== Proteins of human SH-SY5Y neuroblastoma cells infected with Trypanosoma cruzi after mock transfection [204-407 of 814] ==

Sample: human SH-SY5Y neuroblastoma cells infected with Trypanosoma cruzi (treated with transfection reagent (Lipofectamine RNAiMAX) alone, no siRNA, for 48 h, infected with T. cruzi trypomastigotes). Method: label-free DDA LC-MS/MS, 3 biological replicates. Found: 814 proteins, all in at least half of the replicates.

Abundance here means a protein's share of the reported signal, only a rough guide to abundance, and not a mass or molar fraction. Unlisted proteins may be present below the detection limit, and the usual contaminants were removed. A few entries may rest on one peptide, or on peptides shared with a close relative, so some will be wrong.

Extended synaptotagmin-1 (ESYT1): 0.073%; Serine/arginine repetitive matrix protein 2 (SRRM2): 0.072%; Spectrin beta chain, non-erythrocytic 1 (SPTBN1): 0.071%; Protein-glutamine gamma-glutamyltransferase 2 (TGM2): 0.069%; Eukaryotic initiation factor 4A-III (EIF4A3): 0.067%; Cytoplasmic dynein 1 heavy chain 1 (DYNC1H1): 0.067%; Destrin (DSTN): 0.067%; Cytosolic acyl coenzyme A thioester hydrolase (ACOT7): 0.066%; Proteasome subunit beta type-6 (PSMB6): 0.066%; Large ribosomal subunit protein uL16 (RPL10): 0.065%; EH domain-containing protein 1 (EHD1): 0.065%; Polypyrimidine tract-binding protein 1 (PTBP1): 0.065%.
Glycine--tRNA ligase (GARS1): 0.065%; Prefoldin subunit 2 (PFDN2): 0.064%; Large ribosomal subunit protein eL19 (RPL19): 0.063%; Cysteine and glycine-rich protein 1 (CSRP1): 0.063%; Hepatoma-derived growth factor (HDGF): 0.063%; Eukaryotic translation initiation factor 6 (EIF6): 0.062%; Septin-2 (SEPTIN2): 0.062%; Proteasome subunit alpha-type 8 (PSMA8): 0.061%; Ras-related protein Rab-11B (RAB11B): 0.061%; Annexin A5 (ANXA5): 0.061%; T-complex protein 1 subunit epsilon (CCT5): 0.059%; Matrin-3 (MATR3): 0.059%.
Small ribosomal subunit protein eS27 (RPS27): 0.058%; Proteasome subunit alpha type-6 (PSMA6): 0.058%; Small ribosomal subunit protein eS17 (RPS17): 0.057%; 14-3-3 protein eta (YWHAH): 0.057%; ATP-dependent RNA helicase DDX3X (DDX3X): 0.056%; Elongation factor 1-alpha 2 (EEF1A2): 0.056%; Importin subunit alpha-1 (KPNA2): 0.056%; Nucleosome assembly protein 1-like 1 (NAP1L1): 0.056%; Large ribosomal subunit protein eL6 (RPL6): 0.056%; Non-selective voltage-gated ion channel VDAC1 (VDAC1): 0.055%; C-1-tetrahydrofolate synthase, cytoplasmic (MTHFD1): 0.055%; ADP/ATP translocase 2 (SLC25A5): 0.055%.
Actin-related protein 2 (ACTR2): 0.055%; Proliferation-associated protein 2G4 (PA2G4): 0.055%; Protein disulfide-isomerase (P4HB): 0.054%; Guanine nucleotide-binding protein G(I)/G(S)/G(T) subunit beta-1 (GNB1): 0.054%; D-3-phosphoglycerate dehydrogenase (PHGDH): 0.054%; X-ray repair cross-complementing protein 5 (XRCC5): 0.054%; Actin-related protein 2/3 complex subunit 4 (ARPC4): 0.054%; LIM and SH3 domain protein 1 (LASP1): 0.054%; Trifunctional enzyme subunit alpha, mitochondrial (HADHA): 0.053%; Nucleolar RNA helicase 2 (DDX21): 0.053%; Heterogeneous nuclear ribonucleoprotein U-like protein 2 (HNRNPUL2): 0.052%; RuvB-like 2 (RUVBL2): 0.052%.
Importin-4 (IPO4): 0.052%; Poly [ADP-ribose] polymerase 1 (PARP1): 0.052%; Nucleolin (NCL): 0.052%; Tumor protein D54 (TPD52L2): 0.051%; Small ribosomal subunit protein uS8 (RPS15A): 0.051%; Signal recognition particle 9 kDa protein (SRP9): 0.05%; Signal recognition particle 14 kDa protein (SRP14): 0.049%; Transforming protein RhoA (RHOA): 0.049%; Serpin H1 (SERPINH1): 0.049%; High mobility group protein B1 (HMGB1): 0.049%; Lamina-associated polypeptide 2, isoform alpha (TMPO): 0.049%; Small ribosomal subunit protein uS15 (RPS13): 0.048%.
Jupiter microtubule associated homolog 2 (JPT2): 0.047%; Aldo-keto reductase family 1 member A1 (AKR1A1): 0.047%; Staphylococcal nuclease domain-containing protein 1 (SND1): 0.047%; 26S proteasome regulatory subunit 6A (PSMC3): 0.047%; Complement component 1 Q subcomponent-binding protein, mitochondrial (C1QBP): 0.047%; Histone H2A type 1-B/E (H2AC4): 0.047%; Elongation factor Tu, mitochondrial (TUFM): 0.046%; Small ribosomal subunit protein uS10 (RPS20): 0.046%; Guanine nucleotide-binding protein G(i) subunit alpha-3 (GNAI3): 0.046%; Phosphoserine aminotransferase (PSAT1): 0.046%; Dolichyl-diphosphooligosaccharide--protein glycosyltransferase subunit 1 (RPN1): 0.046%; ATP synthase peripheral stalk subunit OSCP, mitochondrial (ATP5PO): 0.046%.
RuvB-like 1 (RUVBL1): 0.045%; PDZ and LIM domain protein 1 (PDLIM1): 0.045%; Programmed cell death protein 5 (PDCD5): 0.044%; Ran GTPase-activating protein 1 (RANGAP1): 0.044%; Glucosidase 2 subunit beta (PRKCSH): 0.044%; RNA cytosine C(5)-methyltransferase NSUN2 (NSUN2): 0.044%; Histone-binding protein RBBP4 (RBBP4): 0.044%; Interleukin enhancer-binding factor 3 (ILF3): 0.044%; Dynactin subunit 2 (DCTN2): 0.044%; Ubiquitin-ribosomal protein eS31 fusion protein (RPS27A): 0.043%; 6-phosphogluconate dehydrogenase, decarboxylating (PGD): 0.043%; Phosphatidylethanolamine-binding protein 1 (PEBP1): 0.043%.
Vasodilator-stimulated phosphoprotein (VASP): 0.043%; Ubiquitin-conjugating enzyme E2 variant 1 (UBE2V1): 0.042%; Proteasome subunit alpha type-3 (PSMA3): 0.042%; Heterogeneous nuclear ribonucleoprotein H (HNRNPH1): 0.042%; Heterogeneous nuclear ribonucleoprotein L (HNRNPL): 0.042%; Proteasome subunit alpha type-2 (PSMA2): 0.042%; Serine hydroxymethyltransferase, mitochondrial (SHMT2): 0.042%; Translationally-controlled tumor protein (TPT1): 0.042%; F-actin-capping protein subunit alpha-2 (CAPZA2): 0.041%; Large ribosomal subunit protein uL1 (RPL10A): 0.04%; Proteasome subunit alpha type-5 (PSMA5): 0.04%; Coronin-1C (CORO1C): 0.04%.
26S proteasome regulatory subunit 8 (PSMC5): 0.04%; Eukaryotic translation initiation factor 3 subunit F (EIF3F): 0.04%; Fumarate hydratase, mitochondrial (FH): 0.04%; Nucleoside diphosphate kinase B (NME2): 0.04%; Large ribosomal subunit protein eL29 (RPL29): 0.039%; Transaldolase (TALDO1): 0.039%; Calnexin (CANX): 0.039%; 26S proteasome regulatory subunit 7 (PSMC2): 0.039%; Thioredoxin-dependent peroxide reductase, mitochondrial (PRDX3): 0.039%; Solute carrier family 25 member 3 (SLC25A3): 0.038%; Vacuolar protein sorting-associated protein 35 (VPS35): 0.038%; Septin-11 (SEPTIN11): 0.038%.
Glutathione synthetase (GSS): 0.038%; Cathepsin D (CTSD): 0.038%; Peptidyl-prolyl cis-trans isomerase B (PPIB): 0.037%; HLA class I histocompatibility antigen, A alpha chain (HLA-A): 0.037%; Protein RCC2 (RCC2): 0.037%; Guanine nucleotide-binding protein G(I)/G(S)/G(T) subunit beta-2 (GNB2): 0.037%; Adenine phosphoribosyltransferase (APRT): 0.036%; Parkinson disease protein 7 (PARK7): 0.036%; Large ribosomal subunit protein eL20 (RPL18A): 0.036%; Very long-chain specific acyl-CoA dehydrogenase, mitochondrial (ACADVL): 0.036%; ATP synthase peripheral stalk subunit d, mitochondrial (ATP5PD): 0.036%; Platelet-activating factor acetylhydrolase IB subunit alpha2 (PAFAH1B2): 0.035%.
Unconventional myosin-Ic (MYO1C): 0.035%; Spliceosome RNA helicase DDX39B (DDX39B): 0.035%; Heterogeneous nuclear ribonucleoprotein D0 (HNRNPD): 0.035%; Endoplasmic reticulum resident protein 29 (ERP29): 0.035%; Ras-related C3 botulinum toxin substrate 1 (RAC1): 0.035%; Serine/arginine-rich splicing factor 6 (SRSF6): 0.034%; S-adenosylmethionine synthase isoform type-2 (MAT2A): 0.034%; Ran-specific GTPase-activating protein (RANBP1): 0.034%; Glycogen phosphorylase, brain form (PYGB): 0.034%; Adenosine 5'-monophosphoramidase HINT1 (HINT1): 0.034%; Leucine-rich repeat-containing protein 59 (LRRC59): 0.033%; Aconitate hydratase, mitochondrial (ACO2): 0.033%.
DNA replication licensing factor MCM2 (MCM2): 0.033%; Large ribosomal subunit protein uL6 (RPL9): 0.033%; Pyrroline-5-carboxylate reductase 1, mitochondrial (PYCR1): 0.033%; 26S proteasome non-ATPase regulatory subunit 1 (PSMD1): 0.033%; Hsp90 co-chaperone Cdc37 (CDC37): 0.032%; Arginine--tRNA ligase, cytoplasmic (RARS1): 0.032%; Dynein light chain roadblock-type 2 (DYNLRB2): 0.032%; Protein S100-A6 (S100A6): 0.032%; Serine/arginine-rich splicing factor 3 (SRSF3): 0.032%; Vinculin (VCL): 0.031%; Inositol-3-phosphate synthase 1 (ISYNA1): 0.031%; UDP-N-acetylhexosamine pyrophosphorylase (UAP1): 0.031%.
Gelsolin (GSN): 0.031%; Obg-like ATPase 1 (OLA1): 0.031%; Platelet-activating factor acetylhydrolase IB subunit alpha1 (PAFAH1B3): 0.031%; Proteasome subunit alpha type-1 (PSMA1): 0.031%; Basigin (BSG): 0.031%; SRA stem-loop-interacting RNA-binding protein, mitochondrial (SLIRP): 0.03%; Keratin, type II cytoskeletal 7 (KRT7): 0.03%; Vesicle-trafficking protein SEC22b (SEC22B): 0.03%; Large ribosomal subunit protein eL27 (RPL27): 0.03%; Spectrin alpha chain, non-erythrocytic 1 (SPTAN1): 0.029%; Peptidyl-prolyl cis-trans isomerase FKBP4 (FKBP4): 0.029%; Reticulon-4 (RTN4): 0.029%.
Valine--tRNA ligase (VARS1): 0.029%; 116 kDa U5 small nuclear ribonucleoprotein component (EFTUD2): 0.029%; Small nuclear ribonucleoprotein Sm D2 (SNRPD2): 0.029%; Coronin-1B (CORO1B): 0.029%; Cyclin-dependent kinase 1 (CDK1): 0.029%; Replication protein A 14 kDa subunit (RPA3): 0.029%; Lamin-B2 (LMNB2): 0.028%; Cytochrome b-c1 complex subunit 2, mitochondrial (UQCRC2): 0.028%; Annexin A4 (ANXA4): 0.028%; Large ribosomal subunit protein uL24 (RPL26): 0.028%; Heterogeneous nuclear ribonucleoprotein F (HNRNPF): 0.028%; TAR DNA-binding protein 43 (TARDBP): 0.028%.
Phosphoribosylformylglycinamidine synthase (PFAS): 0.028%; Nuclear transport factor 2 (NUTF2): 0.028%; Nuclear pore complex protein Nup93 (NUP93): 0.028%; Histone H1.2 (H1-2): 0.028%; Tubulin beta-2A chain (TUBB2A): 0.028%; Superoxide dismutase [Mn], mitochondrial (SOD2): 0.028%; Delta(3,5)-Delta(2,4)-dienoyl-CoA isomerase, mitochondrial (ECH1): 0.027%; Aspartate aminotransferase, cytoplasmic (GOT1): 0.027%; Putative small nuclear ribonucleoprotein G-like protein 15 (SNRPGP15): 0.027%; Eukaryotic translation initiation factor 3 subunit B (EIF3B): 0.027%; Cytochrome b5 type B (CYB5B): 0.027%; NSFL1 cofactor p47 (NSFL1C): 0.027%.
Large ribosomal subunit protein uL2 (RPL8): 0.027%; Far upstream element-binding protein 1 (FUBP1): 0.027%; Lysine--tRNA ligase (KARS1): 0.027%; Cytochrome b-c1 complex subunit 1, mitochondrial (UQCRC1): 0.027%; RNA-binding protein Raly (RALY): 0.026%; Prefoldin subunit 1 (PFDN1): 0.026%; Transportin-1 (TNPO1): 0.026%; Large ribosomal subunit protein eL13 (RPL13): 0.026%; Alanine--tRNA ligase, cytoplasmic (AARS1): 0.026%; Microtubule-associated protein 4 (MAP4): 0.026%; Enoyl-CoA delta isomerase 1, mitochondrial (ECI1): 0.026%; SERPINE1 mRNA-binding protein 1 (SERBP1): 0.026%.
Methionine--tRNA ligase, cytoplasmic (MARS1): 0.026%; Carbonyl reductase [NADPH] 1 (CBR1): 0.026%; Acylamino-acid-releasing enzyme (APEH): 0.026%; Coatomer subunit gamma-1 (COPG1): 0.026%; Stress-induced-phosphoprotein 1 (STIP1): 0.026%; NADH-cytochrome b5 reductase 3 (CYB5R3): 0.025%; Major vault protein (MVP): 0.025%; Coactosin-like protein (COTL1): 0.025%; Pre-mRNA-processing factor 19 (PRPF19): 0.025%; Cytochrome c oxidase subunit 5A, mitochondrial (COX5A): 0.025%; Caprin-1 (CAPRIN1): 0.025%; 26S proteasome regulatory subunit 10B (PSMC6): 0.025%.